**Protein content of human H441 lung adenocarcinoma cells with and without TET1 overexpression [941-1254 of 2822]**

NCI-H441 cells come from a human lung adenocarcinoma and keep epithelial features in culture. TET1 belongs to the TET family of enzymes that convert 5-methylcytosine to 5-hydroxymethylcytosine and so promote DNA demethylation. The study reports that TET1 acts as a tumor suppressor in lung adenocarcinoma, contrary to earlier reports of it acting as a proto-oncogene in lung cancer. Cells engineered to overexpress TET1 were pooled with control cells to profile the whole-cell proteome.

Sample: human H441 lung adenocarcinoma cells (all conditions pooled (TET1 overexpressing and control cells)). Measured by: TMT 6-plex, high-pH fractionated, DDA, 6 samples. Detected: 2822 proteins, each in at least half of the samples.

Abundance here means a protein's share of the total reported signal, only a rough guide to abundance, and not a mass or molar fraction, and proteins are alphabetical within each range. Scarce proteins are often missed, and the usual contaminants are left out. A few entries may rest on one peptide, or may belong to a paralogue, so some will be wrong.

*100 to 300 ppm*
ATP-binding cassette sub-family F member 2 (ABCF2) [Q9UG63]; Long-chain-fatty-acid--CoA ligase 1 (ACSL1) [P33121]; Adenosine kinase (ADK) [P55263]; Aldo-keto reductase family 1 member B1 (AKR1B1) [P15121]; Aldehyde dehydrogenase X, mitochondrial (ALDH1B1) [P30837]; Succinate-semialdehyde dehydrogenase, mitochondrial (ALDH5A1) [P51649]; Annexin A11 (ANXA11) [P50995]; AP-1 complex subunit beta-1 (AP1B1) [Q10567]; Actin-related protein 2/3 complex subunit 2 (ARPC2) [O15144]; ATP synthase F(1) complex subunit gamma, mitochondrial (ATP5F1C) [P36542]; ATP synthase F(0) complex subunit g, mitochondrial (ATP5MG) [O75964]; ATP synthase F(0) complex subunit j, mitochondrial (ATP5MJ) [P56378]; V-type proton ATPase subunit C 1 (ATP6V1C1) [P21283]; Ataxin-2-like protein (ATXN2L) [Q8WWM7]; Zinc-alpha-2-glycoprotein (AZGP1) [P25311]; BAR/IMD domain-containing adapter protein 2 (BAIAP2) [Q9UQB8]; CD151 antigen (CD151) [P48509]; Cell division cycle 5-like protein (CDC5L) [Q99459]; Carboxypeptidase D (CPD) [O75976]; Beta/gamma crystallin domain-containing protein 1 (CRYBG1) [Q9Y4K1]; Cold shock domain-containing protein E1 (CSDE1) [O75534]; Density-regulated protein (DENR) [O43583]; Protein dpy-30 homolog (DPY30) [Q9C005]; Thymidylate kinase (DTYMK) [P23919]; Eukaryotic translation initiation factor 3 subunit C (EIF3C) [Q99613]; Eukaryotic translation initiation factor 3 subunit H (EIF3H) [O15372]; Eukaryotic translation initiation factor 6 (EIF6) [P56537]; Bifunctional glutamate/proline--tRNA ligase (EPRS1) [P07814]; FAS-associated factor 2 (FAF2) [Q96CS3]; Protein FAM136A (FAM136A) [Q96C01].
Trifunctional purine biosynthetic protein adenosine-3 (GART) [P22102]; Elongation factor G, mitochondrial (GFM1) [Q96RP9]; Glutaredoxin-3 (GLRX3) [O76003]; GMP synthase [glutamine-hydrolyzing] (GMPS) [P49915]; Glutathione synthetase (GSS) [P48637]; Histone H1.10 (H1-10) [Q92522]; Very-long-chain (3R)-3-hydroxyacyl-CoA dehydratase 3 (HACD3) [Q9P035]; Histidine--tRNA ligase, mitochondrial (HARS2) [P49590]; Haloacid dehalogenase-like hydrolase domain-containing 5 (HDHD5) [Q9BXW7]; 3-hydroxyisobutyryl-CoA hydrolase, mitochondrial (HIBCH) [Q6NVY1]; Inosine-5'-monophosphate dehydrogenase 2 (IMPDH2) [P12268]; Inositol 1,4,5-trisphosphate-gated calcium channel ITPR3 (ITPR3) [Q14573]; Tyrosine-protein kinase Lyn (LYN) [P07948]; Microtubule-actin cross-linking factor 1, isoforms 1/2/3/4/5 (MACF1) [Q9UPN3]; Protein mago nashi homolog (MAGOH) [P61326]; Microtubule-associated protein RP/EB family member 1 (MAPRE1) [Q15691]; Methionine--tRNA ligase, cytoplasmic (MARS1) [P56192]; 7SK snRNA methylphosphate capping enzyme (MEPCE) [Q7L2J0]; LRP chaperone MESD (MESD) [Q14696]; Large ribosomal subunit protein bL19m (MRPL19) [P49406]; Large ribosomal subunit protein mL38 (MRPL38) [Q96DV4]; Large ribosomal subunit protein mL45 (MRPL45) [Q9BRJ2]; mRNA turnover protein 4 homolog (MRTO4) [Q9UKD2]; Unconventional myosin-Ic (MYO1C) [O00159]; NADH dehydrogenase [ubiquinone] 1 beta subcomplex subunit 11, mitochondrial (NDUFB11) [Q9NX14]; NADH dehydrogenase [ubiquinone] 1 beta subcomplex subunit 8, mitochondrial (NDUFB8) [O95169]; NADH dehydrogenase [ubiquinone] iron-sulfur protein 2, mitochondrial (NDUFS2) [O75306]; Protein Niban 2 (NIBAN2) [Q96TA1]; 28S rRNA (cytosine(4447)-C(5))-methyltransferase (NOP2) [P46087]; Neuroplastin (NPTN) [Q9Y639].
Nucleobindin-2 (NUCB2) [P80303]; Nuclear pore complex protein Nup214 (NUP214) [P35658]; Pyruvate carboxylase, mitochondrial (PC) [P11498]; Phosphoenolpyruvate carboxykinase [GTP], mitochondrial (PCK2) [Q16822]; Proliferating cell nuclear antigen (PCNA) [P12004]; Programmed cell death protein 5 (PDCD5) [O14737]; Prefoldin subunit 2 (PFDN2) [Q9UHV9]; Polyribonucleotide nucleotidyltransferase 1, mitochondrial (PNPT1) [Q8TCS8]; DNA-directed RNA polymerase II subunit RPB1 (POLR2A) [P24928]; Pre-mRNA-processing factor 40 homolog A (PRPF40A) [O75400]; Ribose-phosphate pyrophosphokinase 2 (PRPS2) [P11908]; Proteasome subunit alpha type-2 (PSMA2) [P25787]; 26S proteasome regulatory subunit 8 (PSMC5) [P62195]; 26S proteasome non-ATPase regulatory subunit 1 (PSMD1) [Q99460]; 26S proteasome non-ATPase regulatory subunit 12 (PSMD12) [O00232]; Paraspeckle component 1 (PSPC1) [Q8WXF1]; Radixin (RDX) [P35241]; Small ribosomal subunit protein eS17 (RPS17) [P08708]; Secretory carrier-associated membrane protein 3 (SCAMP3) [O14828]; Protein scribble homolog (SCRIB) [Q14160]; Leukocyte elastase inhibitor (SERPINB1) [P30740]; Splicing factor 3B subunit 6 (SF3B6) [Q9Y3B4]; SH3 domain-binding glutamic acid-rich-like protein 3 (SH3BGRL3) [Q9H299]; Endophilin-A2 (SH3GL1) [Q99961]; S-phase kinase-associated protein 1 (SKP1) [P63208]; Structural maintenance of chromosomes protein 1A (SMC1A) [Q14683]; Putative small nuclear ribonucleoprotein G-like protein 15 (SNRPGP15) [A8MWD9]; SPATS2-like protein (SPATS2L) [Q9NUQ6]; Serine/arginine-rich splicing factor 9 (SRSF9) [Q13242]; Syntaxin-12 (STX12) [Q86Y82].
Transcription elongation factor SPT5 (SUPT5H) [O00267]; Mitochondrial import inner membrane translocase subunit Tim8 B (TIMM8B) [Q9Y5J9]; Tubulin beta-4B chain (TUBB4B) [P68371]; Thioredoxin-like protein 1 (TXNL1) [O43396]; UTP--glucose-1-phosphate uridylyltransferase (UGP2) [Q16851]; Ubiquitin carboxyl-terminal hydrolase 5 (USP5) [P45974]; U3 small nucleolar RNA-associated protein 14 homolog A (UTP14A) [Q9BVJ6]; Actin nucleation-promoting factor WASL (WASL) [O00401]; Exportin-1 (XPO1) [O14980]; Zinc finger CCCH domain-containing protein 15 (ZC3H15) [Q8WU90]; CAAX prenyl protease 1 homolog (ZMPSTE24) [O75844].

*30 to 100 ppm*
Palmitoyl-protein thioesterase ABHD10, mitochondrial (ABHD10) [Q9NUJ1]; 3-ketoacyl-CoA thiolase, peroxisomal (ACAA1) [P09110]; Complex I assembly factor ACAD9, mitochondrial (ACAD9) [Q9H845]; Medium-chain specific acyl-CoA dehydrogenase, mitochondrial (ACADM) [P11310]; Acyl-coenzyme A thioesterase 9, mitochondrial (ACOT9) [Q9Y305]; Disintegrin and metalloproteinase domain-containing protein 9 (ADAM9) [Q13443]; Aminoacyl tRNA synthase complex-interacting multifunctional protein 1 (AIMP1) [Q12904]; Aldehyde dehydrogenase family 3 member A2 (ALDH3A2) [P51648]; E3 ubiquitin-protein ligase AMFR (AMFR) [Q9UKV5]; AP-2 complex subunit mu (AP2M1) [Q96CW1]; Apolipoprotein L2 (APOL2) [Q9BQE5]; Arginine and glutamate-rich protein 1 (ARGLU1) [Q9NWB6]; Actin-related protein 2/3 complex subunit 4 (ARPC4) [P59998]; V-type proton ATPase 116 kDa subunit a 1 (ATP6V0A1) [Q93050]; B-cell receptor-associated protein 29 (BCAP29) [Q9UHQ4]; Flavin reductase (NADPH) (BLVRB) [P30043]; Ribosome biogenesis protein BMS1 homolog (BMS1) [Q14692]; Serine hydrolase BPHL (BPHL) [Q86WA6].
Calpain-2 catalytic subunit (CAPN2) [P17655]; Calpain small subunit 1 (CAPNS1) [P04632]; Coiled-coil domain-containing protein 6 (CCDC6) [Q16204]; Coiled-coil domain-containing protein 86 (CCDC86) [Q9H6F5]; Cadherin-1 (CDH1) [P12830]; CCAAT/enhancer-binding protein zeta (CEBPZ) [Q03701]; CUGBP Elav-like family member 1 (CELF1) [Q92879]; Ceramide synthase 6 (CERS6) [Q6ZMG9]; Calcium homeostasis endoplasmic reticulum protein (CHERP) [Q8IWX8]; Putative lipid scramblase CLPTM1 (CLPTM1) [O96005]; CKLF-like MARVEL transmembrane domain-containing protein 6 (CMTM6) [Q9NX76]; Cytochrome c oxidase subunit 7A2-like, mitochondrial (COX7A2L) [O14548]; Copine-1 (CPNE1) [Q99829]; Oxygen-dependent coproporphyrinogen-III oxidase, mitochondrial (CPOX) [P36551]; Cleavage and polyadenylation specificity factor subunit 7 (CPSF7) [Q8N684]; Cystathionine gamma-lyase (CTH) [P32929]; Cathepsin S (CTSS) [P25774]; Cytochrome b5 type B (CYB5B) [O43169].
Small ribosomal subunit protein mS29 (DAP3) [P51398]; Lipoamide acyltransferase component of branched-chain alpha-keto acid dehydrogenase complex, mitochondrial (DBT) [P11182]; Dynactin subunit 2 (DCTN2) [Q13561]; D-dopachrome decarboxylase (DDT) [P30046]; Probable ATP-dependent RNA helicase DDX23 (DDX23) [Q9BUQ8]; Probable ATP-dependent RNA helicase DDX6 (DDX6) [P26196]; Protein diaphanous homolog 1 (DIAPH1) [O60610]; Dolichol-phosphate mannosyltransferase subunit 1 (DPM1) [O60762]; Dipeptidyl peptidase 3 (DPP3) [Q9NY33]; Endothelin-converting enzyme 1 (ECE1) [P42892]; Endothelial differentiation-related factor 1 (EDF1) [O60869]; Elongation factor 1-alpha 2 (EEF1A2) [Q05639]; EH domain-containing protein 4 (EHD4) [Q9H223]; Eukaryotic translation initiation factor 3 subunit J (EIF3J) [O75822]; Eukaryotic translation initiation factor 3 subunit L (EIF3L) [Q9Y262]; Endoplasmic reticulum membrane protein complex subunit 7 (EMC7) [Q9NPA0]; GTPase Era, mitochondrial (ERAL1) [O75616]; Proepiregulin (EREG) [O14944].
Exosome complex component 10 (EXOSC10) [Q01780]; Constitutive coactivator of PPAR-gamma-like protein 1 (FAM120A) [Q9NZB2]; Phenylalanine--tRNA ligase beta subunit (FARSB) [Q9NSD9]; Fibrosin-1-like protein (FBRSL1) [Q9HCM7]; pre-rRNA 2'-O-ribose RNA methyltransferase FTSJ3 (FTSJ3) [Q8IY81]; Alpha-(1,6)-fucosyltransferase (FUT8) [Q9BYC5]; Lysosomal alpha-glucosidase (GAA) [P10253]; Lactoylglutathione lyase (GLO1) [Q04760]; Guanine nucleotide-binding protein G(i) subunit alpha-2 (GNAI2) [P04899]; Guanine nucleotide-binding protein G(I)/G(S)/G(O) subunit gamma-5 (GNG5) [P63218]; Guanine nucleotide-binding protein-like 3 (GNL3) [Q9BVP2]; N-acetylglucosamine-6-sulfatase (GNS) [P15586]; Golgin subfamily A member 2 (GOLGA2) [Q08379]; Golgi phosphoprotein 3 (GOLPH3) [Q9H4A6]; Golgi SNAP receptor complex member 1 (GOSR1) [O95249]; Retinoic acid-induced protein 3 (GPRC5A) [Q8NFJ5]; Progranulin (GRN) [P28799]; Glutamate-rich WD repeat-containing protein 1 (GRWD1) [Q9BQ67].
Glutathione reductase, mitochondrial (GSR) [P00390]; GTP-binding protein 4 (GTPBP4) [Q9BZE4]; Histone deacetylase 2 (HDAC2) [Q92769]; Hepatoma-derived growth factor-related protein 2 (HDGFL2) [Q7Z4V5]; Beta-hexosaminidase subunit alpha (HEXA) [P06865]; Hepatocyte growth factor-regulated tyrosine kinase substrate (HGS) [O14964]; High mobility group nucleosome-binding domain-containing protein 4 (HMGN4) [O00479]; Heterogeneous nuclear ribonucleoprotein H2 (HNRNPH2) [P55795]; Heterochromatin protein 1-binding protein 3 (HP1BP3) [Q5SSJ5]; Protein-S-isoprenylcysteine O-methyltransferase (ICMT) [O60725]; Inverted formin-2 (INF2) [Q27J81]; Iron-sulfur cluster assembly enzyme ISCU (ISCU) [Q9H1K1]; E3 ubiquitin-protein ligase Itchy homolog (ITCH) [Q96J02]; Integrin alpha-2 (ITGA2) [P17301]; Isovaleryl-CoA dehydrogenase, mitochondrial (IVD) [P26440]; Transcription factor Jun (JUN) [P05412]; Chromosome-associated kinesin KIF4A (KIF4A) [O95239]; Kinesin-1 heavy chain (KIF5B) [P33176].
Endoribonuclease LACTB2 (LACTB2) [Q53H82]; Laminin subunit gamma-1 (LAMC1) [P11047]; Delta(14)-sterol reductase LBR (LBR) [Q14739]; Legumain (LGMN) [Q99538]; Lon protease homolog, mitochondrial (LONP1) [P36776]; U6 snRNA-associated Sm-like protein LSm3 (LSM3) [P62310]; Leukotriene A-4 hydrolase (LTA4H) [P09960]; Luc7-like protein 3 (LUC7L3) [O95232]; Mannosyl-oligosaccharide 1,2-alpha-mannosidase IA (MAN1A1) [P33908]; Muscleblind-like protein 1 (MBNL1) [Q9NR56]; Methylcrotonoyl-CoA carboxylase beta chain, mitochondrial (MCCC2) [Q9HCC0]; Malate dehydrogenase, cytoplasmic (MDH1) [P40925]; MICOS complex subunit MIC13 (MICOS13) [Q5XKP0]; Protein MIX23 (MIX23) [Q4VC31]; Proliferation marker protein Ki-67 (MKI67) [P46013]; Myosin phosphatase Rho-interacting protein (MPRIP) [Q6WCQ1]; Large ribosomal subunit protein uL1m (MRPL1) [Q9BYD6]; Large ribosomal subunit protein mL37 (MRPL37) [Q9BZE1].
Large ribosomal subunit protein uL29m (MRPL47) [Q9HD33]; Large ribosomal subunit protein mL49 (MRPL49) [Q13405]; Large ribosomal subunit protein mL50 (MRPL50) [Q8N5N7]; Large ribosomal subunit protein mL63 (MRPL57) [Q9BQC6]; Monofunctional C1-tetrahydrofolate synthase, mitochondrial (MTHFD1L) [Q6UB35]; Interferon-induced GTP-binding protein Mx2 (MX2) [P20592]; Unconventional myosin-Ib (MYO1B) [O43795]; Nucleosome assembly protein 1-like 1 (NAP1L1) [P55209]; BOS complex subunit NCLN (NCLN) [Q969V3]; NADH dehydrogenase [ubiquinone] 1 alpha subcomplex subunit 12 (NDUFA12) [Q9UI09]; NADH dehydrogenase [ubiquinone] 1 alpha subcomplex subunit 6 (NDUFA6) [P56556]; NADH dehydrogenase [ubiquinone] 1 alpha subcomplex assembly factor 2 (NDUFAF2) [Q8N183]; NADH dehydrogenase [ubiquinone] iron-sulfur protein 3, mitochondrial (NDUFS3) [O75489]; NADH dehydrogenase [ubiquinone] iron-sulfur protein 6, mitochondrial (NDUFS6) [O75380]; Protein NipSnap homolog 1 (NIPSNAP1) [Q9BPW8]; Nuclear pore complex protein Nup50 (NUP50) [Q9UKX7]; Nuclear pore complex protein Nup88 (NUP88) [Q99567]; Nuclear pore complex protein Nup98-Nup96 (NUP98) [P52948].
Nuclear transport factor 2 (NUTF2) [P61970]; Obg-like ATPase 1 (OLA1) [Q9NTK5]; Serine/threonine-protein kinase PAK 2 (PAK2) [Q13177]; Programmed cell death 6-interacting protein (PDCD6IP) [Q8WUM4]; Pyruvate dehydrogenase E1 component subunit beta, mitochondrial (PDHB) [P11177]; [Pyruvate dehydrogenase (acetyl-transferring)] kinase isozyme 3, mitochondrial (PDK3) [Q15120]; PDZ and LIM domain protein 1 (PDLIM1) [O00151]; PDZ and LIM domain protein 7 (PDLIM7) [Q9NR12]; [Pyruvate dehydrogenase [acetyl-transferring]]-phosphatase 1, mitochondrial (PDP1) [Q9P0J1]; Sister chromatid cohesion protein PDS5 homolog A (PDS5A) [Q29RF7]; Peroxisomal membrane protein PEX14 (PEX14) [O75381]; Prefoldin subunit 5 (PFDN5) [Q99471]; ATP-dependent 6-phosphofructokinase, platelet type (PFKP) [Q01813]; Phosphatidylinositol-binding clathrin assembly protein (PICALM) [Q13492]; Presequence protease, mitochondrial (PITRM1) [Q5JRX3]; Protein PML (PML) [P29590]; Peptidyl-prolyl cis-trans isomerase-like 1 (PPIL1) [Q9Y3C6]; cAMP-dependent protein kinase type II-alpha regulatory subunit (PRKAR2A) [P13861].
Serine/threonine-protein kinase PRP4 homolog (PRP4K) [Q13523]; U4/U6 small nuclear ribonucleoprotein Prp4 (PRPF4) [O43172]; Proteasome subunit beta type-2 (PSMB2) [P49721]; Proteasome subunit beta type-4 (PSMB4) [P28070]; Small ribosomal subunit protein mS39 (PTCD3) [Q96EY7]; Prostaglandin E synthase 2 (PTGES2) [Q9H7Z7]; Parathymosin (PTMS) [P20962]; Tyrosine-protein phosphatase non-receptor type 1 (PTPN1) [P18031]; Tyrosine-protein phosphatase non-receptor type 23 (PTPN23) [Q9H3S7]; Rab11 family-interacting protein 1 (RAB11FIP1) [Q6WKZ4]; Ras-related protein Rab-18 (RAB18) [Q9NP72]; Ras-related protein Rab-25 (RAB25) [P57735]; Ras-related protein Rab-27B (RAB27B) [O00194]; Ras-related protein Rab-34 (RAB34) [Q9BZG1]; Ras-related protein Ral-A (RALA) [P11233]; Ras-related protein Rap-2b (RAP2B) [P61225]; RNA-binding protein 10 (RBM10) [P98175]; Oligoribonuclease, mitochondrial (REXO2) [Q9Y3B8].
Large ribosomal subunit protein eL14 (RPL14) [P50914]; Ras-related protein R-Ras (RRAS) [P10301]; Remodeling and spacing factor 1 (RSF1) [Q96T23]; RUN and FYVE domain-containing protein 1 (RUFY1) [Q96T51]; Protein SCO2 homolog, mitochondrial (SCO2) [O43819]; 45 kDa calcium-binding protein (SDF4) [Q9BRK5]; Septin-2 (SEPTIN2) [Q15019]; Sphingosine-1-phosphate lyase 1 (SGPL1) [O95470]; Mitochondrial glutamate carrier 1 (SLC25A22) [Q9H936]; SWI/SNF-related matrix-associated actin-dependent regulator of chromatin subfamily E member 1 (SMARCE1) [Q969G3]; Small integral membrane protein 22 (SMIM22) [K7EJ46]; Synaptosomal-associated protein 23 (SNAP23) [O00161]; Beta-1-syntrophin (SNTB1) [Q13884]; Signal peptidase complex subunit 3 (SPCS3) [P61009]; Sequestosome-1 (SQSTM1) [Q13501]; Serine/arginine repetitive matrix protein 1 (SRRM1) [Q8IYB3]; Serine/arginine-rich splicing factor 10 (SRSF10) [O75494]; Suppressor of tumorigenicity 14 protein (ST14) [Q9Y5Y6].
Cohesin subunit SA-2 (STAG2) [Q8N3U4]; Double-stranded RNA-binding protein Staufen homolog 1 (STAU1) [O95793]; Serine-threonine kinase receptor-associated protein (STRAP) [Q9Y3F4]; Steryl-sulfatase (STS) [P08842]; Dolichyl-diphosphooligosaccharide--protein glycosyltransferase subunit STT3B (STT3B) [Q8TCJ2]; Synaptojanin-2-binding protein (SYNJ2BP) [P57105]; Antigen peptide transporter 2 (TAP2) [Q03519]; Tubulin-specific chaperone A (TBCA) [O75347]; Transcription elongation factor A protein 1 (TCEA1) [P23193]; Transforming growth factor-beta-induced protein ig-h3 (TGFBI) [Q15582]; Protein THEM6 (THEM6) [Q8WUY1]; THO complex subunit 3 (THOC3) [Q96J01]; Mitochondrial import inner membrane translocase subunit Tim10 (TIMM10) [P62072]; Tight junction protein 2 (TJP2) [Q9UDY2]; Transmembrane 9 superfamily member 2 (TM9SF2) [Q99805]; Calcium load-activated calcium channel (TMCO1) [Q9UM00]; Transmembrane emp24 domain-containing protein 4 (TMED4) [Q7Z7H5]; Transmembrane emp24 domain-containing protein 5 (TMED5) [Q9Y3A6].
Transmembrane protein 214 (TMEM214) [Q6NUQ4]; Transmembrane protein 33 (TMEM33) [P57088]; Transmembrane protein 87A (TMEM87A) [Q8NBN3]; Thymosin beta-4 (TMSB4X) [P62328]; Torsin-1A-interacting protein 1 (TOR1AIP1) [Q5JTV8]; Translocating chain-associated membrane protein 1 (TRAM1) [Q15629]; E3 ubiquitin/ISG15 ligase TRIM25 (TRIM25) [Q14258]; Ubiquitin-conjugating enzyme E2 N (UBE2N) [P61088]; Nucleolar transcription factor 1 (UBTF) [P17480]; Cytochrome b-c1 complex subunit 8 (UQCRQ) [O14949]; Ubiquitin carboxyl-terminal hydrolase 14 (USP14) [P54578]; U3 small nucleolar RNA-associated protein 15 homolog (UTP15) [Q8TED0]; Tryptophan--tRNA ligase, cytoplasmic (WARS1) [P23381]; Zinc finger CCCH-type antiviral protein 1 (ZC3HAV1) [Q7Z2W4]; Zinc finger RNA-binding protein (ZFR) [Q96KR1].